## Kiaa2013 Uncharacterized protein KIAA2013 in Mus musculus

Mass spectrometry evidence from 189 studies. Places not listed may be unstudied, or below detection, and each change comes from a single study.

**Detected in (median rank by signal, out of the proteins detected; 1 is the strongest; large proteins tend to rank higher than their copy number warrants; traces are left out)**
  sperm: #830 of 4700 (2 studies, 400 to 1300)
  intestinal epithelial cells: #1600 of 7300 (1 study)
  liver-recruited macrophages: #1500 of 4600 (1 study)
  oocytes: #1400 of 3600 (4 studies, 1000 to 1900)
  distal colon: #1800 of 6000 (1 study)
  round spermatids: #1900 of 6100 (2 studies)
  NSC-34 cells: #2000 of 6300 (1 study)
  proximal colon: #1900 of 5900 (1 study)
  MII oocytes: #1800 of 5200 (2 studies, 1700 to 1900)
  ileum: #2100 of 6100 (1 study)
  pancreatic islets: #2400 of 7200 (4 studies, 1800 to 2900)
  colon: #2600 of 8200 (4 studies, 1800 to 4200)
  oocytes and preimplantation embryos: #1500 of 2600 (1 study)
  late 2-cell embryo: #2100 of 5200 (2 studies, 1400 to 2800)
  late 1-cell embryo: #2100 of 5200 (2 studies, 1600 to 2600)
  Neuro-2a cells: #2400 of 6900 (3 studies, 2100 to 3500)
  bone marrow-derived macrophages: #2400 of 6200 (8 studies, middle half 2300 to 2800)
  full-grown oocytes: #1500 of 2200 (1 study)
  kidney tubules: #2600 of 6600 (1 study)
  2-cell embryo: #1600 of 2200 (1 study)
  J774A.1 cells: #2500 of 5900 (1 study)
  colon epithelium (Mus musculus with Citrobacter rodentium): #2600 of 6300 (1 study)
  sublingual gland: #2100 of 3900 (1 study)
  intestinal crypts: #2000 of 3800 (2 studies, 1700 to 2400)
  large intestine: #2900 of 7300 (1 study)
  testis: #3000 of 7200 (3 studies, 2800 to 4000)
  RAW264.7 cells: #2500 of 5300 (3 studies, 2100 to 3000)
  BMA3.1A7 cells: #2700 of 5500 (1 study)
  gonadal white adipocytes: #3200 of 7600 (1 study)
  small intestine: #3000 of 6900 (1 study)
  small intestine epithelium: #2600 of 4900 (1 study)
  lung neutrophils: #2400 of 4200 (1 study)
  MH22a cells: #3000 of 6300 (1 study)
  bone marrow: #3000 of 6200 (1 study)
  bone marrow inflammatory monocytes: #3100 of 6700 (1 study)
  spinal cord macrophages: #3500 of 8400 (1 study)
  brain endothelial cells: #3300 of 7200 (1 study)
  submandibular gland: #2400 of 3900 (1 study)
  cortical astrocytes: #3100 of 6500 (1 study)
  γδT17 cells: #3100 of 6100 (1 study)
  dorsal root ganglion: #3700 of 8800 (2 studies)
  spermatogonia: #3000 of 5900 (2 studies, 2500 to 3600)
  AML cells: #3000 of 5600 (1 study)
  bone marrow neutrophils: #2600 of 4100 (2 studies, 2400 to 2700)
  lung tumor: #3000 of 5500 (1 study)
  activated CD4+ T cells: #2700 of 4400 (1 study)
  tenocytes: #3200 of 6200 (1 study)
  Hoxb8-derived neutrophils: #2500 of 3900 (1 study)
  BV-2 cells: #3600 of 8100 (1 study)
  immortalized bone marrow-derived macrophages: #3200 of 6300 (1 study)
  GT1-7 cells: #2500 of 3700 (1 study)
  hepatocytes: #3400 of 7100 (2 studies, 2600 to 4300)
  colon epithelial cells: #3100 of 5800 (4 studies, 1900 to 3700)
  B16-F10 cells: #3500 of 7400 (1 study)
  cultured microglia: #3400 of 7000 (1 study)
  natural killer cells: #2800 of 4600 (2 studies, 2400 to 3200)
  microglia: #3500 of 7200 (4 studies, 1700 to 4500)
  T-cell blasts: #2700 of 4100 (1 study)
  fibroblasts: #3700 of 7900 (1 study)
  IMG microglial cells: #3700 of 7700 (2 studies, 2700 to 4700)
  pericytes: #3000 of 5000 (1 study)
  cytotoxic T cells: #3500 of 6700 (4 studies, 2800 to 4300)
  CD4+ T cells: #3600 of 7100 (6 studies, 1400 to 3900)
  visceral adipose tissue: #4000 of 8700 (1 study)
  cancer-associated fibroblasts: #3200 of 5500 (1 study)
  stomach: #3700 of 7400 (2 studies, 3200 to 4200)
  preosteoclasts: #3200 of 5600 (1 study)
  spermatocytes: #3600 of 7000 (1 study)
  mast cells: #3500 of 6600 (1 study)
  subcutaneous adipose tissue: #4100 of 8700 (1 study)
  C2C12 cells: #3700 of 7200 (1 study)
  embryonic stem cells: #3500 of 6400 (7 studies, 2300 to 4700)
  thoracic aorta: #4000 of 7900 (1 study)
  splenic red pulp macrophages: #3600 of 6400 (1 study)
  cortical neurons: #4000 of 7700 (2 studies, 2700 to 5400)
  calvarial osteoblasts: #3200 of 4800 (1 study)
  MEF cells: #3300 of 5100 (1 study)
  hepatoma cells: #4300 of 8600 (1 study)
  glomerulus: #4000 of 7200 (2 studies, 3700 to 4400)
  brown adipose tissue: #3700 of 6100 (3 studies, 3300 to 4000)
  T cells: #3900 of 6800 (2 studies, 3800 to 3900)
  embryonic fibroblasts: #3900 of 6700 (9 studies, middle half 3400 to 4400)
  posterior presomitic mesoderm: #4100 of 7400 (1 study)
  cardiac outflow tract: #3800 of 6200 (1 study)
  liver: #3700 of 5800 (16 studies, middle half 2500 to 4600)
  NIH-3T3 cells: #4100 of 6800 (1 study)
  intestine: #3900 of 6200 (2 studies, 3000 to 4800)
  kidney glomerulus: #4600 of 8800 (1 study)
  CD8+ T cells: #4100 of 6900 (6 studies, 3700 to 4500)
  spleen: #4500 of 8200 (4 studies, 3800 to 5500)
  lymph node T cells: #4200 of 7000 (1 study)
  hematopoietic progenitor cells: #4100 of 6600 (1 study)
  B cells: #3900 of 6000 (1 study)
  somites: #4400 of 7500 (1 study)
  anterior presomitic mesoderm: #4400 of 7500 (1 study)
  primary myoblasts: #3900 of 6000 (1 study)
  Th2 cells: #4300 of 7100 (1 study)
  lung: #4100 of 6400 (4 studies, 3300 to 4700)
  ovary: #4600 of 7900 (1 study)
  hippocampal neurons: #4600 of 8000 (1 study)
  retina: #4500 of 7300 (1 study)
  forearm bone: #4200 of 6400 (1 study)
  Ba/F3 cells: #4000 of 5700 (1 study)
  kidney: #4400 of 6800 (3 studies, 2600 to 4900)
  pancreatic cancer cells: #4500 of 7100 (1 study)
  pancreas: #4600 of 7400 (2 studies, 4300 to 4800)
  liver sinusoidal endothelial cells: #4300 of 6500 (1 study)
  N9 microglia: #4300 of 6300 (1 study)
  activated B cells: #4900 of 7800 (2 studies)
  MutuDC cells: #4500 of 6400 (1 study)
  peritoneal macrophages: #4600 of 6800 (1 study)
  gonadal adipose tissue: #4500 of 6400 (1 study)
  MIN6 cells: #5300 of 8300 (1 study)
  glomeruli: #5700 of 9700 (1 study)
  thymus: #5300 of 8000 (1 study)

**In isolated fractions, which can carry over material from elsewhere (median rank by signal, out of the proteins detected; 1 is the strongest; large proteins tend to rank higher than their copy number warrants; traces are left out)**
  COPI vesicles: #120 of 560 (1 study)
  embryonic stem cells, cell surface: #290 of 1000 (1 study)
  lung, extracellular vesicles: #710 of 2600 (1 study)
  bone marrow, membranes: #1400 of 8900 (1 study)
  C2C12 cells, nucleus: #1500 of 5800 (1 study)

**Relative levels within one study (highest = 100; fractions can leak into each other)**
  4-cell embryo 100, late 2-cell embryo 96, morula 88, late 1-cell embryo 83, down to blastocyst 49
  fractions of 4T1 cells: motile vesicles 100, 2800 g pellet 46, blebbisomes 28, large extracellular vesicles 14, down to small extracellular vesicles 12

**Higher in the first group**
  Myc knockout vs control [splenic follicular B cells from mice, sorted and activated in culture with anti-IgM and IL-4 for 24 h]: 1.5-fold (n=3)
  activated vs naive [primary B cells from mouse lymph nodes]: 1.6-fold (n=3)
  anti-CD40 (40 h) vs naive [B cells purified from lymph nodes of adult C57BL/6 mice]: 1.7-fold (n=3)
  anti-CD40 + IL-4 (40 h) vs naive [B cells purified from lymph nodes of adult C57BL/6 mice]: 1.8-fold (n=3)
  Emc3 knockout vs floxed control [brown adipose tissue of mice]: 1.6-fold (n=3)
  CD3/CD28 activation for 48 h vs non-stimulated, empty vector [primary CD4+ T cells from mice transduced with an empty vector]: 1.5-fold (n=4)
  day 4 neutrophils vs day 0 progenitors, control cells [neutrophils differentiated from mouse Hoxb8 cells for 4 days vs mouse Hoxb8 cell-derived progenitors, before differentiation]: 2.1-fold (n=3)
  C26 tumour-bearing cachexia vs PBS control, both vehicle-treated [liver of adult male CD2F1 mice]: 1.7-fold (n=4)
  ERK inhibitor (24 h) vs DMSO [primary myoblasts isolated from mouse gastrocnemius muscle and expanded in culture]: 1.9-fold (n=3)
  zygotene vs leptotene spermatocytes [sorted male germ cells from mouse testis]: 2.5-fold (n=3)
  early pachytene vs zygotene spermatocytes [sorted male germ cells from mouse testis]: 1.6-fold (n=3)

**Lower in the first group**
  MYCi361 vs untreated, both activated [primary B cells from mouse lymph nodes]: 1.8-fold (n=3)
  TLR9 ligand added vs none, in wild-type B cells stimulated with anti-IgM and anti-CD40 [splenic CD23+ B cells from mice, purified and stimulated in vitro]: 1.7-fold (n=4)
  TLR9 ligand added vs none, in Rock1 knockout B cells stimulated with anti-IgM and anti-CD40 [splenic CD23+ B cells from mice, purified and stimulated in vitro]: 1.7-fold (n=4)
  blastocyst vs full-grown oocyte [blastocysts from C57BL/6J female x PWK/PhJ male mice, cultured in vitro from 8-cell embryos vs full-grown oocytes of C57BL/6J female mice]: 5.7-fold (n=2)
  DSS colitis day 80 vs healthy [decellularized extracellular matrix of colon from mice]: 3.4-fold (n=5)
  48 h of epiblast-like cell induction vs untreated [mouse embryonic stem cells (E14TG2a) differentiated towards epiblast-like cells]: 2.8-fold (n=4)
  72 h of epiblast-like cell induction vs untreated [mouse embryonic stem cells (E14TG2a) differentiated towards epiblast-like cells]: 2.9-fold (n=4)
  72 h vs 0 h [mouse embryonic stem cell-derived gastruloids]: 1.7-fold (n=3)
  LPS (24 h) vs untreated, in Kdm5b knockout cells [immortalized adult-derived mouse microglial (IMG) cells]: 1.5-fold (n=3)
  NPLC0393 vs no NPLC0393, both with CCl4 [liver of male C57BL/6 mice]: 1.3-fold (n=3)
  advanced NASH (fibrotic) vs normal [liver of mice]: 1.6-fold (n=8)
  round spermatids vs late diplotene spermatocytes [sorted male germ cells from mouse testis]: 1.5-fold (n=3)

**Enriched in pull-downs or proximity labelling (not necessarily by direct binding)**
  10 µM sterculic acid vs vehicle, no LPS [streptavidin pull-downs of biotin-tetrazine clicked proteins from mouse DC2.4 dendritic cells]: 5.2-fold (n=3)
  hydroxylamine-treated vs no-hydroxylamine control, untreated cells [acyl-biotin exchange pull-downs from immortalized mouse bone marrow-derived macrophages]: quantified only in untreated HA+ (n=3)
  hydroxylamine-treated vs no-hydroxylamine control, LPS-stimulated cells [acyl-biotin exchange pull-downs from immortalized mouse bone marrow-derived macrophages]: quantified only in LPS HA+ (n=3)
  LysoTag (L+) lysosome IP vs control (L-) IP [lysosome immunoprecipitates from liver of adult mice]: 69-fold (n=3)

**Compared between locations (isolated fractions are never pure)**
  MoVes vs small EVs [extracellular vesicles from mouse 4T1 breast cancer cells]: 9.6-fold higher (n=3)
  MoVes vs large EVs [extracellular vesicles from mouse 4T1 breast cancer cells]: 6.2-fold higher (n=3)
  dorsal spinal cord vs dorsal root ganglia [Mus musculus]: quantified only in DRG (n=6)
  exosomes vs parental cell lysate [Mus musculus T-cell blasts]: 3-fold higher (n=3)

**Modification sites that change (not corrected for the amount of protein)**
  S173 O-GalNAc glycosylation (Q91X21): Galnt3 knockout vs wild type [submandibular gland of six-month-old male mice]: 1.3-fold lower (n=2)